## Nuclear factor of activated T-cells 5 (NFAT5) in Homo sapiens [O94916]

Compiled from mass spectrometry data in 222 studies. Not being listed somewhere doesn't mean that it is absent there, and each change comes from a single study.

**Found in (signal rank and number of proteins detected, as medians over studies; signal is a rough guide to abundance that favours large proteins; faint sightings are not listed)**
- NCI-H2030 cells  rank 1200 of 6200 (1 study)
- Patu-T cells  rank 940 of 2800 (1 study)
- MD55A3 cells  rank 1600 of 7700 (1 study)
- HFFF-TERT fibroblasts (Homo sapiens with human cytomegalovirus)  rank 1400 of 5800 (1 study)
- LPS141 cells  rank 1600 of 6600 (1 study)
- colon cancer cells  rank 1700 of 6100 (1 study)
- SK-N-BE(2) cells  rank 2000 of 7600 (1 study)
- cancer cell lines  rank 2000 of 6900 (2 studies, 1800 to 2200)
- OV231 cells  rank 2300 of 7200 (1 study)
- cervical squamous cell carcinoma cells  rank 2200 of 6300 (1 study)
- HFFF-TERT fibroblasts (Homo sapiens with Vaccinia virus)  rank 2400 of 6900 (2 studies, 1500 to 3400)
- fibroblasts (Homo sapiens with Murine respirovirus)  rank 2500 of 7300 (1 study)
- HFFF-TERT fibroblasts  rank 2500 of 6900 (2 studies, 1600 to 3300)
- HaCaT cells (Homo sapiens with Human alphaherpesvirus 1)  rank 2300 of 5800 (1 study)
- mesangial cells  rank 2500 of 6800 (1 study)
- fibroblasts (Homo sapiens with human cytomegalovirus)  rank 2500 of 6600 (1 study)
- cartilage chondrocytes  rank 1900 of 3100 (1 study)
- HL-60 cells  rank 2100 of 3800 (1 study)
- MIA PaCa-2 cells  rank 2800 of 6800 (5 studies, 1700 to 3700)
- pancreatic cancer cells  rank 2700 of 6300 (3 studies, 2600 to 4300)
- hESC-derived organoids  rank 2900 of 7200 (1 study)
- Caco-2 cells  rank 2900 of 7100 (2 studies, 1100 to 4700)
- HFFF-TERT fibroblasts (Homo sapiens with Human betaherpesvirus 5)  rank 3000 of 7000 (2 studies, 2700 to 3200)
- liver endothelial cells  rank 3300 of 8400 (1 study)
- NCI-H1568 cells  rank 3100 of 7200 (1 study)
- BT-20 cells  rank 3400 of 8100 (1 study)
- SNU-C5 cells (Homo sapiens with Escherichia coli)  rank 3600 of 9100 (1 study)
- SK-MEL-28 cells  rank 4000 of 11000 (1 study)
- Panc 10.05 cells  rank 2900 of 5500 (1 study)
- RKO cells  rank 3300 of 7000 (3 studies, 2100 to 4300)
- HCT-15 cells  rank 2900 of 5400 (1 study)
- A431 cells  rank 3600 of 8000 (2 studies, 3000 to 4200)
- LM2 cells  rank 3500 of 7400 (1 study)
- MOLM-13 cells  rank 2500 of 3800 (1 study)
- foreskin fibroblasts  rank 3400 of 7200 (1 study)
- SNU-C5 cells  rank 3600 of 8000 (1 study)
- BLM cells  rank 3600 of 7700 (1 study)
- colorectal cancer organoids  rank 3300 of 6200 (1 study)
- HepG2 cells  rank 3600 of 7700 (13 studies, middle half 3300 to 4600)
- A375 cells  rank 3700 of 8000 (5 studies, 3000 to 5300)
- HaCaT cells  rank 3500 of 7100 (2 studies, 2300 to 4700)
- kidney endothelial cells  rank 3900 of 8500 (1 study)
- Ramos cells  rank 3500 of 6800 (1 study)
- lung endothelial cells  rank 3900 of 8500 (1 study)
- HFFF2 cells  rank 3500 of 6700 (1 study)
- ERα-CALUX cells  rank 2900 of 4700 (1 study)
- HCT116 cells  rank 3700 of 7400 (11 studies, middle half 3500 to 4900)
- HPAC cells  rank 3300 of 6100 (1 study)
- A549-hACE2 cells  rank 3500 of 6700 (1 study)
- aortic endothelial cells  rank 4000 of 8600 (1 study)
- HFFF2 cells (Homo sapiens with Human betaherpesvirus 5)  rank 3600 of 6800 (1 study)
- mesenchymal stem cells  rank 3700 of 7200 (2 studies, 2800 to 4500)
- A549-hACE2 cells (Homo sapiens with Severe acute respiratory syndrome coronavirus 2)  rank 3600 of 6700 (1 study)
- A549 cells  rank 3800 of 7500 (7 studies, 3000 to 4700)
- MRC-5 cells (Homo sapiens with Simian adenovirus Y25 with Severe acute respiratory syndrome coronavirus 2)  rank 3400 of 5900 (1 study)
- NCI-H1975 cells  rank 4000 of 7900 (1 study)
- HUVEC  rank 4200 of 8500 (1 study)
- UM-UC-3 cells  rank 3200 of 5200 (1 study)
- SK-MEL-2 cells  rank 4100 of 8000 (1 study)
- A549 cells (Homo sapiens with Influenza A virus)  rank 4300 of 8800 (2 studies, 4100 to 4400)
- IMR-90 cells  rank 4300 of 8500 (1 study)
- fibroblasts (Homo sapiens with Human betaherpesvirus 5)  rank 3800 of 6900 (1 study)
- MRC-5 cells  rank 3600 of 5900 (1 study)
- Panc-1 cells  rank 3800 of 6800 (4 studies, 3100 to 4700)
- OV81.2 cells  rank 3900 of 7200 (1 study)
- dermal microvascular endothelial cells  rank 3800 of 6700 (2 studies, 3400 to 4200)
- SW480 cells  rank 4100 of 7900 (5 studies, 2600 to 5700)
- T2 cells  rank 3200 of 4700 (1 study)
- brain endothelial cells  rank 4300 of 8500 (1 study)
- HT-29 cells  rank 3400 of 5200 (2 studies, 2500 to 4300)
- prefrontal cortex  rank 4400 of 8500 (1 study)
- melanoma cells  rank 4100 of 7400 (1 study)
- HFF-1 cells  rank 3500 of 5400 (1 study)
- embryoid bodies  rank 4000 of 7200 (1 study)
- SW1990 cells  rank 4000 of 7000 (1 study)
- Merkel cell carcinoma xenograft tumor (Homo sapiens with Mus musculus)  rank 4900 of 11000 (1 study)
- HEK293 Flp-In cells  rank 4300 of 8400 (1 study)
- cerebral organoids  rank 3700 of 6100 (1 study)
- SCaBER cells  rank 3500 of 5400 (1 study)
- cancer-associated fibroblasts  rank 3800 of 6400 (1 study)
- induced pluripotent stem cells  rank 4100 of 7200 (3 studies, 2800 to 4600)
- 22Rv1 cells  rank 3400 of 5100 (1 study)
- cardiac endothelial cells  rank 4400 of 8400 (1 study)
- AsPC-1 cells  rank 4000 of 6700 (1 study)
- SW620 cells  rank 4000 of 6800 (3 studies, 3000 to 4600)
- KM12SM cells  rank 4000 of 6700 (1 study)
- PSN1 cells  rank 4600 of 8900 (1 study)
- SKOV3-IP1 cells  rank 3900 of 6300 (1 study)
- A549-ACE2 cells  rank 3900 of 6300 (1 study)
- SUM159PT cells  rank 4000 of 6400 (1 study)
- GP2d cells  rank 4100 of 6700 (1 study)
- Flp-In T-REx 293 cells  rank 4600 of 8300 (1 study)
- A549-ACE2 cells (Homo sapiens with Severe acute respiratory syndrome coronavirus 2)  rank 4000 of 6300 (1 study)
- LS180 cells  rank 5200 of 11000 (1 study)
- ovarian clear cell carcinoma cells  rank 4000 of 6100 (1 study)
- VL-17A cells  rank 4000 of 6100 (1 study)
- K562 cells  rank 4400 of 7300 (9 studies, middle half 3900 to 4600)
- Huh7 cells  rank 4500 of 7600 (7 studies, 3600 to 6000)
- HT-1080 cells  rank 4800 of 8500 (2 studies, 3900 to 5700)
- articular chondrocytes  rank 4400 of 7200 (1 study)
- U2OS cells  rank 4600 of 7700 (6 studies, 2900 to 6700)
- Huh7 cells (Homo sapiens with Severe acute respiratory syndrome coronavirus 2)  rank 4600 of 7600 (1 study)
- PC-3 cells  rank 4400 of 7000 (4 studies, 3100 to 5700)
- KM12C cells  rank 4400 of 6800 (1 study)
- HMC3 cells  rank 4800 of 8100 (2 studies, 4600 to 5000)
- T-REx-293 cells  rank 5100 of 8900 (1 study)
- MDA-MB-231 cells  rank 4700 of 7600 (4 studies, 2400 to 6400)
- K029A cells  rank 4400 of 6600 (1 study)
- GAMG cells  rank 4400 of 6600 (1 study)
- osteosarcoma cells  rank 4600 of 7100 (1 study)
- TIG-3 cells  rank 4500 of 6700 (1 study)
- fibroblasts  rank 4700 of 7300 (3 studies, 2700 to 4900)
- RC-K8 cells  rank 4900 of 7800 (1 study)
- BJ-5ta cells  rank 4400 of 6400 (1 study)
- glioblastoma cells  rank 5200 of 8700 (2 studies, 3400 to 7000)
- giant cell tumor of bone cells  rank 4700 of 7000 (1 study)
- Caco-2 cells (Homo sapiens with Severe acute respiratory syndrome coronavirus 2)  rank 4800 of 7400 (1 study)
- SH-SY5Y cells  rank 5400 of 9400 (4 studies, 4300 to 6400)
- 293T cells  rank 4900 of 7600 (1 study)
- blood outgrowth endothelial cells  rank 5100 of 8300 (1 study)
- lymphoma cell lines  rank 5400 of 9100 (1 study)
- Calu-3 cells  rank 4800 of 7400 (1 study)
- 1321N1 cells  rank 5800 of 11000 (1 study)
- NALM-6 cells  rank 5100 of 8100 (1 study)
- KYSE-270 cells  rank 5100 of 8300 (1 study)
- HEK293T cells  rank 4900 of 7500 (6 studies, 3800 to 6600)
- 293T cells (Homo sapiens with Severe acute respiratory syndrome coronavirus 2)  rank 4900 of 7600 (1 study)
- ARPE-19 cells  rank 5200 of 8300 (1 study)
- white matter  rank 4700 of 6900 (1 study)
- renal proximal tubular epithelial cells (Homo sapiens with BK polyomavirus)  rank 5000 of 7500 (1 study)
- renal proximal tubular epithelial cells  rank 5000 of 7500 (1 study)
- embryonic stem cells  rank 5500 of 9300 (2 studies, 5400 to 5600)
- urothelial cells  rank 5000 of 7500 (1 study)
- DLD-1 cells  rank 5700 of 9300 (2 studies, 4600 to 6700)
- HEK293 cells  rank 5600 of 8900 (5 studies, 3900 to 5800)
- SK-MEL-147 cells  rank 5300 of 8000 (1 study)
- cultured cancer cells  rank 5400 of 8300 (1 study)
- MCF-7 cells  rank 5300 of 8000 (4 studies, 4000 to 6000)
- LS1034 cells  rank 5300 of 7900 (1 study)
- Calu-3 cells (Homo sapiens with Severe acute respiratory syndrome coronavirus 2)  rank 5100 of 7400 (1 study)
- urothelial cells (Homo sapiens with BK polyomavirus)  rank 5200 of 7500 (1 study)
- HAP1 cells  rank 5300 of 7900 (2 studies, 4700 to 5900)
- MDA-MB-468 cells  rank 6200 of 11000 (1 study)
- Jurkat cells  rank 5300 of 7700 (1 study)
- TT cells  rank 5500 of 8100 (1 study)
- prostate cancer cells  rank 6100 of 9600 (1 study)
- OCI-Ly1 cells  rank 5500 of 7900 (1 study)
- MEL202 R625G-DEG cells  rank 5500 of 7900 (1 study)
- endothelial colony forming cells  rank 5700 of 8300 (1 study)
- KCNR cells  rank 5800 of 8700 (1 study)
- JJN-3 cells  rank 5800 of 8400 (1 study)
- Mast97 cells  rank 6000 of 8700 (1 study)
- D283 Med cells  rank 6400 of 9600 (1 study)
- iPSC-derived cardiomyocytes  rank 7200 of 11000 (1 study)

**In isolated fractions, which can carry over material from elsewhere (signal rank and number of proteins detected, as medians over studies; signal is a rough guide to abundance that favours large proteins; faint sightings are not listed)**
- fibroblasts, cytosol  rank 1400 of 6100 (1 study)
- fibroblasts, cytosol (Homo sapiens with Murine respirovirus)  rank 1400 of 5900 (1 study)
- fibroblasts, nucleus (Homo sapiens with Murine respirovirus)  rank 1600 of 6600 (1 study)
- fibroblasts, nucleus  rank 1800 of 6600 (1 study)

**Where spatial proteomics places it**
- cytosol  U2OS cells, HEK293 cells, SGBS preadipocytes
- nucleus  liver

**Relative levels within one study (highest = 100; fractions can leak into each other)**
- HCC70 cells 100, HCC1937 cells 95, HCC1187 cells 85, HCC1954 cells 81, down to SK-BR-3 cells 30
- SUM149PT cells 100, BT-20 cells 91, HCC38 cells 66, HCC1143 cells 56, down to T47D cells 38
- HCC1937 cells 100, MDA-MB-231 cells 77, BT-549 cells 69, MDA-MB-468 cells 65, down to HCC2157 cells 52
- RKO cells 100, induced pluripotent stem cells 45, HT-29 cells 36
- stromal vascular fraction 100, adipocytes 35
- HLE cells 100, HepG2 cells 69, HLF cells 54, HuH-6 cells 41, down to HuH-1 cells 12
- A431 cells 100, NCI-H2030 cells 97, BLM cells 64, NCI-H1975 cells 54, down to Jurkat cells 16
- MIA PaCa-2 cells 100, Panc 10.05 cells 49, PANC-1 cells 43, HPAC cells 39, down to SW1990 cells 27
- HLE cells 100, HepG2 cells 69, HLF cells 53, PH5CH-LTm cells 47, down to HuH-1 cells 12
- fractions of neural stem cells: nucleus 100, whole 22, cytosol 21

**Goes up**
- EBV infection (2 days) vs uninfected [primary B cells isolated from human peripheral blood and cultured]: 1.4-fold (n=3)
- EBV infection (28 days) vs uninfected [primary B cells isolated from human peripheral blood and cultured]: 1.5-fold (n=3)
- 3D culture vs 2D culture [human C3A hepatocellular carcinoma cells]: 2.2-fold (n=3)
- TNFa-mix vs untreated [human Caco-2 cells]: 3-fold (n=6)
- MLN4924 (2 µM, 24 h) vs DMSO [human HEK293T cells]: 1.7-fold (n=3)
- heat-inactivated MVA (18 h) vs mock-infected [human HFFF-TERT telomerase-immortalised foreskin fibroblasts]: 1.7-fold (n=2)
- RSL3 vs vehicle (DMSO) [human HT-1080 fibrosarcoma cells]: 2.3-fold (n=3)
- 50 µM mitragynine (24 h) vs DMSO vehicle [human HT-29 colorectal adenocarcinoma cells]: 1.8-fold (n=5)
- dengue virus 2 infection vs mock, in empty-vector control cells [human Huh7.5 hepatoma cells transduced with lentivirus]: quantified only in control DENV (n=5)
- DMAG-17 (3 days) vs untreated [proliferative early-passage human IMR90 lung fibroblasts]: 1.9-fold (n=3)
- day 4 of differentiation vs day 0 iPSCs [human Ff-I01 iPSCs differentiated into hepatocyte-like cells in 2D culture]: 2-fold (n=2)
- day 7 of differentiation vs day 0 iPSCs [human Ff-I01 iPSCs differentiated into hepatocyte-like cells in 2D culture]: 1.8-fold (n=3)
- day 9 of differentiation vs day 0 iPSCs [human Ff-I01 iPSCs differentiated into hepatocyte-like cells in 2D culture]: 1.7-fold (n=3)
- chronic BRAF-inhibitor resistant vs parental, both DMSO-treated [human K029A melanoma cells]: 1.8-fold (n=3)
- differentiation day 1 (24 h) vs proliferating myoblasts (day -1) [immortalized human KM155C25 skeletal muscle satellite cells]: 1.3-fold (n=3)
- stimulation (anti-CD3/CD28, IL-12, IL-18, 18 h) vs IL-2 only [IL-2 expanded human MAIT cells isolated from blood and cultured]: 2.2-fold (n=4)
- tamoxifen-resistant (TAMR) vs parental, both serum-starved and unstimulated [human MCF7 breast cancer cells]: 2.9-fold (n=3)
- tamoxifen-resistant (TAMR) cells with 4-hydroxytamoxifen vs parental cells in normal medium [human MCF7 breast cancer cells]: 2.2-fold (n=3)
- WEHI-092 (10 µM, 24 h) vs DMSO [human MDA-MB-231 breast cancer cells]: 1.5-fold (n=4)
- radioresistant vs parental (radiosensitive) [human MDA-MB-231 triple-negative breast cancer cells]: quantified only in radioresistant (n=3)
- 12 h after enzymatic dissociation vs undissociated monolayer [human induced pluripotent stem cell-derived retinal pigment epithelium monolayers]: 1.6-fold (n=3)
- CDS2 knockout vs control sgRNA [human SK-MEL-2 melanoma cells]: 1.6-fold (n=4)
- VZV infection (22 h) vs uninfected [human SK-N-BE2 neuroblastoma cells]: 1.6-fold (n=4)
- acidic pH 6.4 vs pH 7.4, both in hypoxia [human SW1222 colorectal cancer cells]: 2.1-fold (n=3)
- Pladienolide B (1.5 nM, 48 h) vs untreated [human SW620 colorectal adenocarcinoma cells]: 1.3-fold (n=3)

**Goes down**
- 22Rv1 prostate cancer cells vs benign RWPE-1 cells, both in MEM [human 22Rv1 prostate cancer cells vs human RWPE-1 benign prostate epithelial cells]: 1.7-fold (n=3)
- BRAF-inhibitor-resistant A375R vs parental A375, both DMSO-treated [BRAF-inhibitor-resistant human A375R melanoma cells selected with PLX4032 vs human A375 melanoma cells]: 1.7-fold (n=4)
- tubercidin vs DMSO, SARS-CoV infected [human A549-ACE2 cells]: quantified only in SARS-CoV DMSO (n=4)
- shRPL3 with RPL3L expression vs parental RPL3-expressing cells, both with doxycycline for 8 days [human AC16 cardiomyocyte cell line cells]: 1.5-fold (n=3)
- osteogenic induction for 14 days vs growth medium (day 0), mock control cells [human ASC/TERT1 adipose-derived mesenchymal stem cells carrying an empty vector]: 1.7-fold (n=3)
- cortical organoids (IDMA medium) vs undifferentiated iPSCs [10-week cortical organoids differentiated from human induced pluripotent stem cells vs human induced pluripotent stem cells (UCLiOO017-A-1 line)]: quantified only in iPSC (n=3)
- covalent PIN1 inhibitor CL41 vs DMSO [cultured human cells]: 1.3-fold (n=2)
- Torin vs DMSO [cultured human cells (FamC set)]: 1.5-fold (n=4)
- day 1 vs day 0 of neuronal differentiation [H9 human embryonic stem cells differentiating into induced neurons by NGN2 induction]: 1.6-fold (n=2)
- day 2 vs day 0 of neuronal differentiation [H9 human embryonic stem cells differentiating into induced neurons by NGN2 induction]: 2.1-fold (n=2)
- day 4 vs day 0 of neuronal differentiation [H9 human embryonic stem cells differentiating into induced neurons by NGN2 induction]: 5-fold (n=2)
- day 6 vs day 0 of neuronal differentiation [H9 human embryonic stem cells differentiating into induced neurons by NGN2 induction]: 6.6-fold (n=2); this study has 3 more such comparisons
- iPSC 201B7 vs parental dermal fibroblasts [human induced pluripotent stem cells 201B7 vs human dermal fibroblasts HDF1388 in culture]: 1.9-fold (n=3)
- passage 0 vs day 17 of differentiation [human induced pluripotent stem cells differentiated into keratinocytes in culture]: 1.6-fold (n=5)
- day 3 of neuronal differentiation vs undifferentiated iPSCs [human KOLF2.1J iPSCs differentiated into neurons in culture]: 6.7-fold (n=5)
- day 7 of neuronal differentiation vs undifferentiated iPSCs [human KOLF2.1J iPSCs differentiated into neurons in culture]: 1.6-fold (n=5)
- LNCaP prostate cancer cells vs benign RWPE-1 cells, both in MEM [human LNCaP prostate cancer cells vs human RWPE-1 benign prostate epithelial cells]: 1.7-fold (n=3)
- day 3 vs day 0 of neuronal induction, 3D culture [human ReNcell neural stem cells differentiated into neurons]: 1.8-fold (n=2)
- hypoxia vs normoxia, both at pH 7.4 [human SW1222 colorectal cancer cells]: 1.5-fold (n=3)
- 2% DMSO vs N2B27 medium without DMSO [human naive pluripotent stem cells differentiated in 2D culture toward trophectoderm]: 1.6-fold
- DON plus prostratin vs untreated [human U937 promonocytic cells]: 1.4-fold (n=3)
- TBXT-inhibiting DARPin D4 vs control DARPin E3_5, both with non-targeting sgRNA [human UM-Chor1 chordoma cells expressing Cas9]: 1.9-fold (n=3)
- TBXT-inhibiting DARPin D4 vs control DARPin E3_5, both with IGFBP3 knockout [human UM-Chor1 chordoma cells expressing Cas9]: 1.8-fold (n=3)

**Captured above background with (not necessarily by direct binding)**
- anti-SND1 pull-down vs IgG, uninfected cells [co-immunoprecipitations from human A549-ACE2 cells]: 3.2-fold (n=2)
- anti-SND1 pull-down vs IgG, SARS-CoV-2 infected cells [co-immunoprecipitations from human A549-ACE2 cells]: 4.5-fold (n=2)
- BirA*-TLK1 pull-down vs BirA* alone [streptavidin pull-downs of biotinylated proteins from human AD-293 cells transiently expressing BirA* fusions, grown with biotin]: quantified only in TLK1 bait (n=3)
- RING1B pull-down vs IgG control, quiescent cells [anti-RING1B pull-downs from human fibroblasts vs anti-IgG pull-downs from human fibroblasts]: quantified only in Quiescent RING1B (n=3)
- anti-Protrudin immunoprecipitation vs no-antibody control [immunoprecipitates from DSP-crosslinked human HCT116 cells]: quantified only in Protrudin IP (n=3)
- anti-IGF2BP3 pull-down vs control IgG, DMSO vehicle [anti-IGF2BP3 or control IgG immunoprecipitates from human HCT116 cells]: quantified only in IGF2BP3 DMSO (n=3)
- anti-IGF2BP3 pull-down with RNase wash vs control IgG, DMSO vehicle [anti-IGF2BP3 or control IgG immunoprecipitates from human HCT116 cells]: quantified only in IGF2BP3 DMSO RNase (n=3)
- GFP-SPP anti-GFP pull-down vs GFP alone anti-GFP pull-down [immunoprecipitates from human HEK293T cells]: quantified only in anti-GFP, GFP-SPP (n=3)
- VPS72 antibody IP vs GFP antibody IP [native mononucleosome chromatin immunoprecipitates from human HEK293T cells]: quantified only in VPS72 IP (n=2)
- miniTurbo-mCherry-p62 proximity labelling vs mCherry-p62 without miniTurbo [streptavidin pull-downs of biotinylated proteins from human RPE1 cells stably expressing mCherry-p62]: 3.6-fold (n=4)
- Cav-1 pull-down vs IgG isotype control pull-down [anti-Cav-1 pull-downs from human XG-21 myeloma cells vs anti-IgG isotype control pull-downs from human XG-21 myeloma cells]: quantified only in Cav-1 IP (n=5)

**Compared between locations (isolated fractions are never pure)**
- primary adipocytes vs stromal vascular fraction [Homo sapiens]: 2.9-fold lower (n=7)
- fibroblasts vs iPSCs [Homo sapiens]: 1.4-fold higher (n=3)
- HCT116 vs HCT15 cells, both with BSA vehicle [Homo sapiens]: 1.9-fold lower (n=6)
- HepG2 cells vs PH5CH hepatocytes [Homo sapiens]: 2.2-fold higher (n=3)
- HLE cells vs PH5CH hepatocytes [Homo sapiens]: 2.7-fold higher (n=3)
- nucleus vs whole cell input [human neural stem cells]: 4-fold higher (n=4)
- nucleus vs cytosol [human neural stem cells]: 4.8-fold higher (n=4)
- RKO cells vs iPSCs [Homo sapiens]: 2.2-fold higher (n=3)
- whole adipose tissue vs stromal vascular fraction [Homo sapiens]: quantified only in Stromal vascular fraction (n=7)

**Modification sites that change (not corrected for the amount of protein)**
- K623 acetylation (O94916): HDAC3 knockout with catalytically inactive HDAC3 vs wild type [human HAP1 cells]: 1.4-fold higher (n=3)
- S134 phosphorylation (O94916): MRTX1257 (24 h) vs DMSO [human MIA PaCa-2 pancreatic cancer cells]: 1.7-fold lower (n=4)
- S145 phosphorylation (O94916): DYRK1A(WT)-SFB overexpression vs parental [human RPE-1 retinal pigment epithelial cells]: 3.2-fold higher (n=4)
- S145 phosphorylation (O94916): kinase-dead DYRK1A(K188R)-SFB vs wild-type DYRK1A-SFB overexpression [human RPE-1 retinal pigment epithelial cells]: 3-fold lower (n=4)
- S229 phosphorylation (O94916): vvDD-IL2 vaccinia virus infection vs mock [human PANC-1 pancreatic carcinoma cells]: 1.3-fold higher (n=4)
- S248 phosphorylation (O94916): vvDD-IL2 vaccinia virus infection vs mock [human PANC-1 pancreatic carcinoma cells]: 2.3-fold higher (n=4)
- S560 phosphorylation (O94916): 10% serum (10 min) vs untreated [human HepG2 cells]: 4.9-fold lower (n=4)
- S560 phosphorylation (O94916): 2 µM rosiglitazone vs solvent control [differentiated human SGBS adipocytes at day 12]: 2.1-fold higher (n=4)
- S561 phosphorylation (O94916): 10% serum (10 min) vs untreated [human HaCaT cells]: 2.8-fold lower (n=4)
- S561 phosphorylation (O94916): cisplatin for 24 h vs untreated, V5-CT45 cells [human OVCAR5 ovarian cancer cells]: 2.1-fold lower (n=4)
- S561 phosphorylation (O94916): brigatinib (2.5 µM, 24 h) vs untreated [human OVCAR-8 ovarian cancer cells]: 1.4-fold higher (n=3)
- T135 phosphorylation (O94916): 10% serum (10 min) vs untreated [human cardiac myocytes (HCM) in culture]: 3.7-fold higher (n=4)
- T135 phosphorylation (O94916): MRTX1257 (24 h) vs DMSO [human MIA PaCa-2 pancreatic cancer cells]: 1.7-fold lower (n=4)
- T135 phosphorylation (O94916): MRTX1257 (24 h) vs DMSO [human SW837 colorectal cancer cells]: 1.3-fold lower (n=4)
- T241 phosphorylation (O94916): Salmonella infection (30 min) vs uninfected [human HCT116 cells]: 2.3-fold lower (n=3)
- T241 phosphorylation (O94916): Salmonella infection for 2 h vs 30 min [human HCT116 cells]: 2-fold higher (n=3)